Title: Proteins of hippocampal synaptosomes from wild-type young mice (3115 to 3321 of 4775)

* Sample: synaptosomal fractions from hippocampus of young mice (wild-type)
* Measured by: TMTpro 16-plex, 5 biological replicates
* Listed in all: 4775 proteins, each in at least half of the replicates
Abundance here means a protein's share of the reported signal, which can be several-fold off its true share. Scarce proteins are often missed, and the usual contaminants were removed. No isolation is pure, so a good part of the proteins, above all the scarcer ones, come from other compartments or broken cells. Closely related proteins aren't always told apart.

Rank,Gene name,Name,Amount (ppm),Annotated in
3115,Cacng3,Voltage-dependent calcium channel gamma-3 subunit,34,membrane
3116,Marchf5,E3 ubiquitin-protein ligase MARCHF5,34,mitochondrion and endoplasmic reticulum
3117,Rhof,Rho-related GTP-binding protein RhoF,34,cell membrane and cytoplasm
3118,Pnck,Calcium/calmodulin-dependent protein kinase type 1B,34,cytoplasm and nucleus
3119,Ptn,Pleiotrophin,34,secreted
3120,Prelid3a,PRELI domain containing protein 3A,34,mitochondrion
3121,Pmm2,Phosphomannomutase 2,34,cytoplasm
3122,Eif3k,Eukaryotic translation initiation factor 3 subunit K,34,nucleus and cytoplasm
3123,Hgsnat,Heparan-alpha-glucosaminide N-acetyltransferase,34,lysosome
3124,Dhrs7,Dehydrogenase/reductase SDR family member 7,34,endoplasmic reticulum
3125,Tax1bp1,Tax1-binding protein 1 homolog,34,cytoplasm and mitochondrion
3126,D17h6s53e,Uncharacterized protein C6orf47 homolog,34,
3127,Mrpl38,Large ribosomal subunit protein mL38,34,mitochondrion
3128,Alg10b,"Dol-P-Glc:Glc(2)Man(9)GlcNAc(2)-PP-Dol alpha-1,2-glucosyltransferase",34,endoplasmic reticulum
3129,Armc8,Armadillo repeat-containing protein 8,33,nucleus and cytoplasm
3130,Prkg1,cGMP-dependent protein kinase 1,33,cytoplasm
3131,Arhgdib,Rho GDP-dissociation inhibitor 2,33,cytoplasm and cytosol
3132,Tm7sf2,Delta(14)-sterol reductase TM7SF2,33,endoplasmic reticulum and microsome membrane
3133,Dnajc19,Mitochondrial import inner membrane translocase subunit TIM14,33,mitochondrion
3134,Slc12a4,Solute carrier family 12 member 4,33,cell membrane
3135,Ferry3,FERRY endosomal RAB5 effector complex subunit 3,33,cytoplasm and early endosome
3136,RtcA,RNA 3'-terminal phosphate cyclase,33,nucleus and nucleoplasm
3137,Pex19,Peroxisomal biogenesis factor 19,33,cytoplasm and peroxisome
3138,Pik3c3,Phosphatidylinositol 3-kinase catalytic subunit type 3,33,midbody and late endosome
3139,Tbc1d17,TBC1 domain family member 17,33,cytoplasmic vesicle and autophagosome
3140,Clcn3,H(+)/Cl(-) exchange transporter 3,33,cytoplasmic vesicle and secretory vesicle membrane
3141,Mib1,E3 ubiquitin-protein ligase MIB1,33,cytoplasm and cytoskeleton
3142,Hycc1,Hyccin,33,cytoplasm and cytosol
3143,Kcnq5,Potassium voltage-gated channel subfamily KQT member 5,33,cell membrane
3144,Tmcc2,Transmembrane and coiled-coil domains protein 2,33,endoplasmic reticulum
3145,Mmaa,"Methylmalonic aciduria type A homolog, mitochondrial",33,mitochondrion and cytoplasm
3146,Sema4f,Semaphorin-4F,33,cell membrane and postsynaptic density
3147,Msi2/Msi1,RNA-binding protein Musashi homolog 2,33,cytoplasm
3148,Pef1,Peflin,33,cytoplasm and endoplasmic reticulum
3149,Gabra5,Gamma-aminobutyric acid receptor subunit alpha-5,33,postsynaptic cell membrane and cell membrane
3150,Plekha1,Pleckstrin homology domain-containing family A member 1,33,cytoplasm and cell membrane
3151,Nemf,Ribosome quality control complex subunit NEMF,33,cytoplasm and cytosol
3152,Angel2,Protein angel homolog 2,33,
3153,Vamp1,Vesicle-associated membrane protein 1,33,cytoplasmic vesicle and secretory vesicle
3154,Stx4,Syntaxin-4,33,cell membrane and cell projection
3155,Mrpl21,Large ribosomal subunit protein bL21m,33,mitochondrion
3156,Tbc1d13,TBC1 domain family member 13,33,membrane and cytoplasm
3157,Kcnf1,Voltage-gated potassium channel regulatory subunit KCNF1,33,cell membrane
3158,Bpnt2,"Golgi-resident adenosine 3',5'-bisphosphate 3'-phosphatase",33,Golgi
3159,Serpini1,Neuroserpin,33,secreted and cytoplasmic vesicle
3160,Casp3,Caspase-3,33,cytoplasm
3161,Gdap2,Ganglioside-induced differentiation-associated protein 2,33,
3162,Psd2,PH and SEC7 domain-containing protein 2,33,cell membrane and cell projection
3163,Apc2,Adenomatous polyposis coli protein 2,33,cytoplasm and cytoskeleton
3164,Pnpo,Pyridoxine-5'-phosphate oxidase,33,
3165,Uqcc1,Ubiquinol-cytochrome c reductase complex assembly factor 1,33,mitochondrion and cytoplasmic vesicle
3166,Fkbp5,Peptidyl-prolyl cis-trans isomerase FKBP5,33,cytoplasm and nucleus
3167,Slitrk2,SLIT and NTRK-like protein 2,33,membrane and cell membrane
3168,Efnb2,Ephrin-B2,33,cell membrane and cell junction
3169,Q91V76,Ester hydrolase C11orf54 homolog,33,nucleus and cytoplasm
3170,Tmem169,Transmembrane protein 169,33,membrane
3171,Impdh1/Impdh2,Inosine-5'-monophosphate dehydrogenase 1,33,cytoplasm and nucleus
3172,Rgs9,Regulator of G-protein signaling 9,32,membrane
3173,Mrs2,"Magnesium transporter MRS2 homolog, mitochondrial",32,mitochondrion
3174,Rcn2,Reticulocalbin-2,32,endoplasmic reticulum
3175,Mtmr12,Myotubularin-related protein 12,32,cytoplasm and sarcoplasmic reticulum
3176,Serpina3k/Serpina3m,Serine protease inhibitor A3K,32,secreted
3177,Gnpda2,Glucosamine-6-phosphate deaminase 2,32,cytoplasm
3178,Coq5,"2-methoxy-6-polyprenyl-1,4-benzoquinol methylase, mitochondrial",32,mitochondrion
3179,Ptpru,Receptor-type tyrosine-protein phosphatase U,32,cell junction and cell membrane
3180,Herc4,Probable E3 ubiquitin-protein ligase HERC4,32,cytoplasm and cytosol
3181,Akt1/Akt2,RAC-alpha serine/threonine-protein kinase,32,cytoplasm and nucleus
3182,Pigt,GPI-anchor transamidase component PIGT,32,endoplasmic reticulum
3183,Aup1,Lipid droplet-regulating VLDL assembly factor AUP1,32,endoplasmic reticulum and lipid droplet
3184,Znf365,Protein ZNF365,32,cytoplasm and cytoskeleton
3185,Pnpla6,Patatin-like phospholipase domain-containing protein 6,32,endoplasmic reticulum
3186,Spryd7,SPRY domain-containing protein 7,32,
3187,Sh3bgrl,Adapter Sh3bgrl,32,cytoplasm and cytosol
3188,Pi4k2a,Phosphatidylinositol 4-kinase type 2-alpha,32,Golgi and membrane raft
3189,Bnip1,Vesicle transport protein SEC20,32,endoplasmic reticulum and mitochondrion
3190,Ptgr2,Prostaglandin reductase 2,32,cytoplasm
3191,Mrps25,Small ribosomal subunit protein mS25,32,mitochondrion
3192,Exoc6,Exocyst complex component 6,32,cytoplasm and perinuclear region
3193,Acot8,Acyl-coenzyme A thioesterase 8,32,peroxisome
3194,Spata2,Spermatogenesis-associated protein 2,32,cytoplasm and nucleus
3195,U2af2,Splicing factor U2AF 65 kDa subunit,32,nucleus
3196,Akr1b7,Aldo-keto reductase family 1 member B7,32,cytoplasm
3197,Gpat4,Glycerol-3-phosphate acyltransferase 4,32,endoplasmic reticulum
3198,Trhde,Thyrotropin-releasing hormone-degrading ectoenzyme,32,membrane
3199,Apeh,Acylamino-acid-releasing enzyme,32,cytoplasm
3200,Khsrp,Far upstream element-binding protein 2,32,nucleus and cytoplasm
3201,Dctn6,Dynactin subunit 6,32,cytoplasm and cytoskeleton
3202,Acbd5,Acyl-CoA-binding domain-containing protein 5,32,peroxisome
3203,Lyst,Lysosomal-trafficking regulator,32,cytoplasm
3204,Abcb9,ABC-type oligopeptide transporter ABCB9,31,lysosome
3205,Fam234a,Protein FAM234A,31,membrane
3206,Bckdk,Branched-chain alpha-ketoacid dehydrogenase kinase,31,mitochondrion
3207,Q8BN57,Protein C3orf33 homolog,31,membrane
3208,Slit1,Slit homolog 1 protein,31,secreted
3209,Mtmr2,"Phosphatidylinositol-3,5-bisphosphate 3-phosphatase MTMR2",31,cytoplasm and early endosome membrane
3210,Trim46,Tripartite motif-containing protein 46,31,cell projection and axon
3211,Oxnad1,Oxidoreductase NAD-binding domain-containing protein 1,31,
3212,Lrrc40,Leucine-rich repeat-containing protein 40,31,
3213,Fdft1,Squalene synthase,31,endoplasmic reticulum
3214,Golm1,Golgi membrane protein 1,31,Golgi
3215,Sco1,"Protein SCO1 homolog, mitochondrial",31,mitochondrion
3216,Lonp2,"Lon protease homolog 2, peroxisomal",31,peroxisome
3217,Spast,Spastin,31,membrane and endoplasmic reticulum
3218,Ppox,Protoporphyrinogen oxidase,31,mitochondrion
3219,Dguok,"Deoxyguanosine kinase, mitochondrial",31,mitochondrion and cytoplasm
3220,Nt5c3a,Cytosolic 5'-nucleotidase 3A,31,cytoplasm
3221,Dgat1,Diacylglycerol O-acyltransferase 1,31,endoplasmic reticulum
3222,Lims1,LIM and senescent cell antigen-like-containing domain protein 1,31,cell junction and focal adhesion
3223,Luc7l2,Putative RNA-binding protein Luc7-like 2,31,nucleus and nucleoplasm
3224,Fads2,Acyl-CoA 6-desaturase,31,endoplasmic reticulum
3225,Camlg,Guided entry of tail-anchored proteins factor CAMLG,31,endoplasmic reticulum
3226,Sdc3,Syndecan-3,31,cell membrane
3227,Aatk,Serine/threonine-protein kinase LMTK1,31,membrane and cytoplasm
3228,Eef1b,Elongation factor 1-beta,31,
3229,Otud7b/Otud7a,OTU domain-containing protein 7B,31,cytoplasm and nucleus
3230,Hmgb1,High mobility group protein B1,31,nucleus and cytoplasm
3231,Phka1,"Phosphorylase b kinase regulatory subunit alpha, skeletal muscle isoform",31,cell membrane
3232,Pitpnm3,Membrane-associated phosphatidylinositol transfer protein 3,31,endomembrane system
3233,Garnl3,GTPase-activating Rap/Ran-GAP domain-like protein 3,31,
3234,Uqcrh,"Cytochrome b-c1 complex subunit 6, mitochondrial",31,mitochondrion
3235,Czib,CXXC motif containing zinc binding protein,31,
3236,Ube4b,Ubiquitin conjugation factor E4 B,30,cytoplasm and nucleus
3237,Csnk1a1,Casein kinase I isoform alpha,30,cytoplasm and cytoskeleton
3238,Kcnj4,Inward rectifier potassium channel 4,30,cell membrane and postsynaptic cell membrane
3239,Gtpbp1,GTP-binding protein 1,30,cytoplasm
3240,Pum2/Pum1,Pumilio homolog 2,30,cytoplasm and cytoplasmic granule
3241,Lrp4,Low-density lipoprotein receptor-related protein 4,30,cell membrane
3242,Sh3bgrl3,SH3 domain-binding glutamic acid-rich-like protein 3,30,cytoplasm and cytosol
3243,Hnrnpdl,Heterogeneous nuclear ribonucleoprotein D-like,30,nucleus and cytoplasm
3244,Nipal3,NIPA-like protein 3,30,membrane
3245,Sec16a,Protein transport protein Sec16A,30,endoplasmic reticulum and Golgi
3246,Taco1,Translational activator of cytochrome c oxidase 1,30,mitochondrion
3247,Slc9a7,Sodium/hydrogen exchanger 7,30,Golgi and recycling endosome membrane
3248,Rpl13,Large ribosomal subunit protein eL13,30,cytoplasm
3249,Nf2,Merlin,30,cell membrane and cell projection
3250,Map2k2,Dual specificity mitogen-activated protein kinase kinase 2,30,cytoplasm and membrane
3251,Vamp4,Vesicle-associated membrane protein 4,30,Golgi
3252,Hnrnpab,Heterogeneous nuclear ribonucleoprotein A/B,30,nucleus and cytoplasm
3253,Gfpt1,Glutamine--fructose-6-phosphate aminotransferase [isomerizing] 1,30,
3254,Grik3,"Glutamate receptor ionotropic, kainate 3",30,cell membrane and postsynaptic cell membrane
3255,Frmpd4,FERM and PDZ domain-containing protein 4,30,cell projection and dendritic spine
3256,Mcur1,Mitochondrial calcium uniporter regulator 1,30,mitochondrion
3257,Clcn4,H(+)/Cl(-) exchange transporter 4,30,early endosome membrane and late endosome membrane
3258,Rapgef5,Rap guanine nucleotide exchange factor 5,30,nucleus
3259,Cdc16,Cell division cycle protein 16 homolog,30,
3260,Abca3,Phospholipid-transporting ATPase ABCA3,30,endosome and multivesicular body membrane
3261,Fgfr1/Fgfr3,Fibroblast growth factor receptor 1,30,cell membrane and nucleus
3262,Efl1,Elongation factor-like GTPase 1,30,
3263,St8sia3,"Alpha-N-acetylneuraminate alpha-2,8-sialyltransferase ST8SIA3",30,Golgi
3264,Bag2,BAG family molecular chaperone regulator 2,30,
3265,Trappc11,Trafficking protein particle complex subunit 11,30,Golgi
3266,Nedd8,Ubiquitin-like protein NEDD8,30,nucleus
3267,Acyp2,Acylphosphatase-2,30,
3268,Selenow,Selenoprotein W,30,cytoplasm
3269,Pnkd,Probable thioesterase PNKD,30,cell membrane and mitochondrion
3270,Cops7b,COP9 signalosome complex subunit 7b,30,cytoplasm and nucleus
3271,Clcc1,Chloride channel CLIC-like protein 1,30,endoplasmic reticulum
3272,Sptlc1,Serine palmitoyltransferase 1,30,endoplasmic reticulum
3273,Kcnj9,G protein-activated inward rectifier potassium channel 3,30,membrane
3274,Aftph,Aftiphilin,29,cytoplasm and perinuclear region
3275,Rab33a,Ras-related protein Rab-33A,29,cell membrane
3276,Rundc3b,RUN domain-containing protein 3B,29,
3277,Disp2,Protein dispatched homolog 2,29,membrane
3278,Camk1,Calcium/calmodulin-dependent protein kinase type 1,29,cytoplasm and nucleus
3279,Sema4d,Semaphorin-4D,29,cell membrane
3280,Sema5a,Semaphorin-5A,29,membrane
3281,Igf1r,Insulin-like growth factor 1 receptor,29,cell membrane
3282,Atg16l1,Autophagy-related protein 16-1,29,cytoplasm and preautophagosomal structure membrane
3283,Arsa,Arylsulfatase A,29,endoplasmic reticulum and lysosome
3284,Hace1,E3 ubiquitin-protein ligase HACE1,29,Golgi and cytoplasm
3285,Nyap1,Neuronal tyrosine-phosphorylated phosphoinositide-3-kinase adapter 1,29,
3286,Emc4,ER membrane protein complex subunit 4,29,endoplasmic reticulum
3287,Gosr1,Golgi SNAP receptor complex member 1,29,Golgi
3288,Rftn1,Raftlin,29,cell membrane and cytoplasm
3289,Scrib,Protein scribble homolog,29,cell membrane and cell junction
3290,Insr,Insulin receptor,29,cell membrane and recycling endosome membrane
3291,H3-3a,Histone H3.3,29,nucleus and chromosome
3292,Arl1,ADP-ribosylation factor-like protein 1,29,Golgi and membrane
3293,Ablim3,Actin-binding LIM protein 3,29,cytoplasm
3294,Lrrn1,Leucine-rich repeat neuronal protein 1,29,membrane
3295,Wnk3,Serine/threonine-protein kinase WNK3,29,cytoplasm
3296,Bnip3,BCL2/adenovirus E1B 19 kDa protein-interacting protein 3,29,mitochondrion
3297,Cpped1,Serine/threonine-protein phosphatase CPPED1,29,cytoplasm
3298,R3hdm2,R3H domain-containing protein 2,29,nucleus
3299,Gigyf1,GRB10-interacting GYF protein 1,29,
3300,Dhx36,ATP-dependent DNA/RNA helicase DHX36,29,nucleus and cytoplasm
3301,Rdh11,Retinol dehydrogenase 11,29,endoplasmic reticulum
3302,Mrpl45,Large ribosomal subunit protein mL45,29,mitochondrion
3303,Ncoa1,Nuclear receptor coactivator 1,29,nucleus
3304,Pfkfb2,"6-phosphofructo-2-kinase/fructose-2,6-bisphosphatase 2",29,
3305,Tmem94,Transmembrane protein 94,29,endoplasmic reticulum
3306,P4htm,Transmembrane prolyl 4-hydroxylase,29,endoplasmic reticulum
3307,Trp53i11,Tumor protein p53-inducible protein 11,29,membrane
3308,Rabggtb,Geranylgeranyl transferase type-2 subunit beta,29,
3309,Ptgds,Prostaglandin-H2 D-isomerase,29,rough endoplasmic reticulum and nucleus
3310,Atpaf1,ATP synthase mitochondrial F1 complex assembly factor 1,29,mitochondrion
3311,Nucks1,Nuclear ubiquitous casein and cyclin-dependent kinase substrate 1,29,nucleus and chromosome
3312,Map3k10,Mitogen-activated protein kinase kinase kinase 10,28,
3313,Pdcl,Phosducin-like protein,28,cell projection and cilium
3314,H1-5,Histone H1.5,28,nucleus and chromosome
3315,Ybx1,Y-box-binding protein 1,28,cytoplasm and nucleus
3316,Tubg1,Tubulin gamma-1 chain,28,cytoplasm and cytoskeleton
3317,Dmtn,Dematin,28,cytoplasm and cytosol
3318,Cacna1d/Cacna1c,Voltage-dependent L-type calcium channel subunit alpha-1D,28,membrane
3319,Cds1,Phosphatidate cytidylyltransferase 1,28,endoplasmic reticulum
3320,Gpc5,Glypican-5,28,cell membrane and secreted
3321,Thumpd3,tRNA (guanine(6)-N(2))-methyltransferase THUMP3,28,cytoplasm